UBL3, Ubiquitin-like protein 3 in Homo sapiens [O95164]

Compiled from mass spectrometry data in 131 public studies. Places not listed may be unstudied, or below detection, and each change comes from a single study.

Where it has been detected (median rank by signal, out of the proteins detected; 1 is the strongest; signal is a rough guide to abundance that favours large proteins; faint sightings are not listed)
- stratum corneum: rank 880 of 3500 (1 study)
- K029A cells: rank 1200 of 6600 (1 study)
- amnion: rank 940 of 2100 (1 study)
- brainstem: rank 1700 of 4000 (1 study)
- organotypic epidermis: rank 2400 of 6700 (1 study)
- substantia nigra: rank 2200 of 5000 (2 studies, 1800 to 2700)
- fibroblasts (Homo sapiens with Human betaherpesvirus 5): rank 2700 of 6900 (1 study)
- amniotic fluid cells: rank 1800 of 2700 (1 study)
- sperm: rank 2500 of 5000 (3 studies, 2200 to 3100)
- dermal fibroblasts: rank 3000 of 7100 (2 studies, 2800 to 3200)
- frontal cortex: rank 2300 of 4100 (1 study)
- cerebral cortex: rank 3000 of 6100 (2 studies, 2800 to 3200)
- ABC-1 cells: rank 2300 of 3300 (1 study)
- blood neutrophils: rank 2600 of 4000 (3 studies, 1300 to 3200)
- fibroblasts: rank 3500 of 7200 (2 studies, 3500 to 3600)
- melanoma: rank 3600 of 7400 (2 studies, 2600 to 4600)
- MCF7 cells: rank 3700 of 7600 (8 studies, middle half 2500 to 4300)
- subcutaneous adipose tissue: rank 2900 of 4800 (2 studies, 2700 to 3200)
- white matter: rank 3100 of 5200 (2 studies, 2300 to 3800)
- temporal cortex: rank 3200 of 5300 (1 study)
- WM239A cells: rank 3700 of 7200 (1 study)
- microglia: rank 3800 of 7200 (1 study)
- T cells: rank 3300 of 5400 (1 study)
- iPSC-derived macrophages: rank 4300 of 9100 (1 study)
- skin fibroblasts: rank 3200 of 5100 (2 studies, 2700 to 3600)
- SW1463 cells: rank 4200 of 8600 (1 study)
- HT-29 cells: rank 4400 of 9400 (2 studies, 4200 to 4500)
- pelvis bone marrow: rank 3400 of 5500 (1 study)
- exocrine pancreas: rank 3600 of 5800 (2 studies, 2900 to 4200)
- OVCAR-8 cells: rank 3700 of 6000 (1 study)
- monocyte-derived macrophages: rank 3800 of 5800 (2 studies, 3500 to 4000)
- skin organoid epidermis: rank 4200 of 7100 (1 study)
- patient-derived tumoroids: rank 4100 of 6600 (1 study)
- Huh7 cells: rank 5000 of 9800 (3 studies, 5000 to 7300)
- 2-cell embryo: rank 4000 of 6100 (1 study)
- kidney tubular epithelial cells: rank 5000 of 9200 (1 study)
- IMR-90 cells: rank 4500 of 7500 (1 study)
- MFM223 and MDA-MB-231 cells: rank 4300 of 6900 (1 study)
- brain: rank 4200 of 6300 (1 study)
- colorectal tumor: rank 5300 of 10000 (1 study)
- intestinal organoid monolayers (Homo sapiens with microbial community): rank 4200 of 6300 (1 study)
- synovial membrane: rank 4500 of 7000 (1 study)
- breast: rank 4700 of 7300 (1 study)
- A375 cells: rank 4800 of 7400 (2 studies, 4600 to 4900)
- OV231 cells: rank 4700 of 7200 (1 study)
- pancreas: rank 4400 of 6400 (1 study)
- thoracic aorta: rank 4600 of 6800 (1 study)
- BT-549 cells: rank 4900 of 7500 (1 study)
- liver metastasis: rank 4800 of 7000 (1 study)
- MEL202 R625G-DEG cells: rank 5100 of 7900 (1 study)
- leukemic stem/progenitor cells: rank 5200 of 7800 (1 study)
- HEK293 cells: rank 5300 of 8200 (2 studies, 4800 to 5900)
- HCT116 cells: rank 5400 of 8200 (2 studies, 3400 to 7300)
- 1BR3-hTERT cells: rank 5200 of 7400 (1 study)
- mobilized peripheral blood CD34+ cells: rank 5600 of 8300 (1 study)
- Flp-In T-REx 293 cells: rank 5600 of 8300 (1 study)
- foreskin fibroblasts: rank 5800 of 8800 (1 study)
- lung: rank 5800 of 8800 (1 study)
- ARPE-19 cells: rank 5700 of 8300 (1 study)
- prefrontal cortex: rank 6000 of 8500 (1 study)

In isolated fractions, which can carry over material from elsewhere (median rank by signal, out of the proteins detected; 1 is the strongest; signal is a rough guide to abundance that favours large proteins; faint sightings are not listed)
- nasal epithelial cells, mucus: rank 600 of 4000 (1 study)
- brain white matter, myelin: rank 770 of 4600 (1 study)
- urine, extracellular vesicles: rank 580 of 2200 (2 studies, 340 to 820)
- HEK293T cells, lysosomes: rank 730 of 2600 (1 study)
- bronchial epithelial cells, mucus: rank 1100 of 4000 (1 study)
- A549 cells, late endosomes (Homo sapiens with Influenza A virus): rank 2000 of 7200 (1 study)

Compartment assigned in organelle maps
- plasma membrane: SGBS adipocytes, SGBS preadipocytes
- endoplasmic reticulum (UniProt gives cell membrane): A549 cells

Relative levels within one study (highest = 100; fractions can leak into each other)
- skin cancer cell lines 100, stomach cancer cell lines 91, large intestine cancer cell lines 63, ovary cancer cell lines 59, down to autonomic ganglia cancer cell lines 21
- LCC2 cells 100, BT-549 cells 46, SK-BR-3 cells 39, HCC1954 cells 37, down to HCC1187 cells 20
- BT-20 cells 100, T47D cells 93, MCF7 cells 79, HCC1419 cells 58, down to SUM149PT cells 36
- BT-549 cells 100, MDA-MB-453 cells 61, MDA-MB-468 cells 55, MDA-MB-231 cells 40, down to HCC2157 cells 19
- SK-MEL-1 cells 100, SK-MEL-3 cells 83, G-361 cells 66, SH-4 cells 34, down to RPMI-7951 cells 25
- ALL-PO cells 100, COG-LL-355h cells 89, MHH-CALL-4 cells 85, CCRF-SB cells 82, down to Jurkat cells 32
- NOMO-1 cells 100, MOLM-16 cells 13
- fractions of MDA-MB-231 cells: small extracellular vesicles 100, blebbisomes 57, large extracellular vesicles 45, motile vesicles 37

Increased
- long-term zinc treatment vs untreated — human 22Rv1 prostate cancer cells — 2.2-fold (n=3)
- term vs second trimester gestation — extracellular vesicles isolated from human amniotic fluid — 2.6-fold (n=6)
- differentiated cells vs stem cells — differentiated epithelial cells of human colon organoids grown in vitro vs stem cells of human colon organoids grown in vitro — 1.6-fold (n=3)
- CHIP knockout vs wild type, both with DMSO — human cultured cell line — 1.7-fold (n=3)
- CHIP knockout vs wild type, both treated with 17-AAG — human cultured cell line — 1.8-fold (n=3)
- embryoid body differentiation vs undifferentiated stem cells — embryoid bodies differentiated from human HS980 embryonic stem cells vs human HS980 embryonic stem cells — 2.3-fold (n=3)
- chloroquine vs untreated — human Hap1 cells — 2.7-fold (n=2)
- chloroquine vs untreated, both DDI2 knockout — human Hap1 cells — 2.8-fold (n=2)
- ferric ammonium citrate vs vehicle — human HEK-293 cells — 1.6-fold (n=3)
- AOX expression in COX6B1 knockout vs COX6B1 knockout — human HEK293 cells — 1.7-fold (n=3)
- LYSET knockout vs wild type — lysosomes purified from human HEK293T cells — 6.5-fold (n=3)
- HCMV infection (72 h) vs mock, in ZAP knockout cells — human HFF-1 foreskin fibroblasts — 1.5-fold (n=4)
- MG132 (from 2 h after infection) vs no MG132, in vaccinia virus infection at 12 h — human HFFF-TERT fibroblasts — 2-fold (n=3)
- elesclomol with CuCl2 vs vehicle (DMSO) — human HT-1080 fibrosarcoma cells — 5.1-fold (n=3)
- RSL3 vs vehicle (DMSO) — human HT-1080 fibrosarcoma cells — 2.3-fold (n=3)
- PHD2 and GSTP1 double knockout vs control — human HT29 colorectal cancer cells — 1.7-fold (n=3)
- 1 mM FAC vs untreated — human Huh7 hepatoma cells — 1.7-fold (n=4)
- 10 mM FAC vs untreated — human Huh7 hepatoma cells — 3-fold (n=4)
- 1 mM FAC with copper vs untreated — human Huh7 hepatoma cells — 1.8-fold (n=4)
- 10 mM FAC with copper vs untreated — human Huh7 hepatoma cells — 3.8-fold (n=4)
- replicative senescence vs proliferative cells — human IMR90 lung fibroblasts — 1.7-fold (n=4)
- induced hepatocytes vs iPSCs, both control — induced hepatocytes differentiated from human iPSCs in culture vs human induced pluripotent stem cells — 4.8-fold (n=5)
- Ngn2-induced neurons (18 days) vs hiPSCs — human hiPSC-derived Ngn2-induced neurons vs human hiPSCs — 3.9-fold (n=2)
- day 1 vs day 0 of neuronal differentiation — H9 human embryonic stem cells differentiating into induced neurons by NGN2 induction — 1.5-fold (n=2)
- day 2 vs day 0 of neuronal differentiation — H9 human embryonic stem cells differentiating into induced neurons by NGN2 induction — 1.3-fold (n=2)
- day 17 of differentiation vs day 0 — human induced pluripotent stem cells differentiated into keratinocytes in culture — 1.7-fold (n=5)
- day 7 of neuronal differentiation vs undifferentiated iPSCs — human KOLF2.1J iPSCs differentiated into neurons in culture — 2.2-fold (n=5)
- day 10 of neuronal differentiation vs undifferentiated iPSCs — human KOLF2.1J iPSCs differentiated into neurons in culture — 2.3-fold (n=5)
- day 21 of neuronal differentiation vs undifferentiated iPSCs — human KOLF2.1J iPSCs differentiated into neurons in culture — 2.2-fold (n=5)
- day 28 of neuronal differentiation vs undifferentiated iPSCs — human KOLF2.1J iPSCs differentiated into neurons in culture — 2-fold (n=5)
- day 13 of differentiation vs day 0 iPSCs — human Ff-I01 iPSCs differentiated into hepatocyte-like cells in 2D culture — 3.4-fold (n=3)
- day 17 of differentiation vs day 0 iPSCs — human Ff-I01 iPSCs differentiated into hepatocyte-like cells in 2D culture — 8.2-fold (n=2)
- day 21 of differentiation vs day 0 iPSCs — human Ff-I01 iPSCs differentiated into hepatocyte-like cells in 2D culture — 4.1-fold (n=3)
- pitavastatin (24 h) vs DMSO, in BRAF-inhibitor resistant cells — human K029A melanoma cells — 1.5-fold (n=3)
- palbociclib (7 days) vs DMSO, in serum-containing medium — human MDA-MB-231 breast cancer cells — 2.6-fold (n=2)
- palbociclib (7 days) vs DMSO, serum-free medium for the last 24 h — human MDA-MB-231 breast cancer cells — 2-fold (n=3)
- DOT1L inhibitor plus EZH2 inhibitor vs DMSO — human OCI-Ly18 diffuse large B cell lymphoma cells — 1.7-fold (n=4)
- 500 nM brequinar (7 days) vs DMSO — human PaTu-8902 pancreatic cancer cells — 1.3-fold (n=3)
- 5 uM brequinar (7 days) vs DMSO — human PaTu-8902 pancreatic cancer cells — 1.5-fold (n=3)
- day 18 vs day 0 of neuronal induction, 2D culture — human ReNcell neural stem cells differentiated into neurons — 2.3-fold (n=2)
- DOT1L inhibitor plus EZH2 inhibitor vs DMSO — human SU-DHL-6 diffuse large B cell lymphoma cells — 5.8-fold (n=4)
- chloroquine vs untreated — small extracellular vesicles from human triple-negative breast cancer cells — 1.8-fold (n=3)
- TBXT-inhibiting DARPin D4 vs control DARPin E3_5, both with non-targeting sgRNA — human UM-Chor1 chordoma cells expressing Cas9 — 1.5-fold (n=3)

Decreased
- 22Rv1 prostate cancer cells vs benign RWPE-1 cells, both in MEM — human 22Rv1 prostate cancer cells vs human RWPE-1 benign prostate epithelial cells — 2.5-fold (n=3)
- COX6B1 knockout vs wild type — human HEK293 cells — 1.9-fold (n=3)
- ATP5F1B knockout vs wild type — human HEK293 cells — 1.6-fold (n=3)
- doxycycline-induced SPG7 E409Q vs uninduced (DMSO) — human HEK cells with inducible His-tagged SPG7 — 2.8-fold (n=5)
- day 8 vs day 0 of neuronal differentiation — H9 human embryonic stem cells differentiating into induced neurons by NGN2 induction — 1.3-fold (n=2)
- iPSC 201B7 vs parental dermal fibroblasts — human induced pluripotent stem cells 201B7 vs human dermal fibroblasts HDF1388 in culture — 5.1-fold (n=3)
- chronic BRAF-inhibitor resistant vs parental, both DMSO-treated — human K029A melanoma cells — 7.3-fold (n=3)
- squamous cell carcinoma vs adenocarcinoma — early-stage non-small cell lung cancer tumours — 1.4-fold (n=32)
- large cell neuroendocrine carcinoma vs adenocarcinoma — early-stage non-small cell lung cancer tumours — 1.5-fold (n=10)
- tamoxifen-resistant (TAMR) vs parental, both serum-starved and unstimulated — human MCF7 breast cancer cells — 4.1-fold (n=3)
- tamoxifen-resistant (TAMR) cells with 4-hydroxytamoxifen vs parental cells in normal medium — human MCF7 breast cancer cells — 2.8-fold (n=3)
- long-term estrogen deprivation vs parental regular medium — human MCF7 breast cancer cells — 1.6-fold (n=3)
- M2a (M-CSF, then IL-4 and IL-13) vs M1 (GM-CSF, then LPS and IFN-γ) — primary human monocyte-derived macrophages differentiated in vitro from blood CD14+ monocytes — quantified only in M1 (n=4)
- SARS-CoV-2 infection (72 h) vs mock infection — primary human nasal epithelial cells differentiated at air-liquid interface — 1.6-fold (n=6)
- IFN-γ (24 h) vs no IFN-γ, both with PTP4A1 siRNA — human NCI-H1944 lung adenocarcinoma cells — 2-fold (n=3)
- PC3 prostate cancer cells vs benign RWPE-1 cells, both in MEM — human PC3 prostate cancer cells vs human RWPE-1 benign prostate epithelial cells — 3-fold (n=3)
- MZ1-resistant vs parental — human SUM159 breast cancer cells — quantified only in parental (n=4)
- 2% DMSO vs N2B27 medium without DMSO — human naive pluripotent stem cells differentiated in 2D culture toward trophectoderm — 2.2-fold

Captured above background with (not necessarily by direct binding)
- alk-16 labelling vs DMSO, both hydroxylamine eluted — click chemistry streptavidin pull-downs (hydroxylamine eluted) from human HEK293T cells — quantified only in alk-16 (n=3)
- Flag-UBL3 pull-down vs Flag empty vector — anti-FLAG pull-downs from human MDA-MB-231 cells — 19000-fold (n=3)

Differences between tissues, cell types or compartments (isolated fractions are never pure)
- membrane/organelle fraction vs cytosol, resting cells — Homo sapiens CD4+ T cells — 3.6-fold higher (n=3)
- nuclear vs cytoplasmic fraction, mock-infected — Homo sapiens foreskin fibroblasts — 2.1-fold lower (n=3)
- MoVes vs small EVs — extracellular vesicles from human MDA-MB-231 breast cancer cells — 2.6-fold lower (n=3)